# Oryza sativa LOC_Os11g41890 Os11g0637700 protein

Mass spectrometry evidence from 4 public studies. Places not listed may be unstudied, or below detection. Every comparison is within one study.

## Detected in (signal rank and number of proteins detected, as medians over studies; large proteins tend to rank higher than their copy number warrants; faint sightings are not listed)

* anther  no. 600 of 1700 (1 study)
* leaf  no. 2200 of 4500 (2 studies, 2000 to 2400)
* shoot  no. 2200 of 4300 (1 study)
* shoot (Oryza sativa with Rhizoctonia solani)  no. 2300 of 4300 (1 study)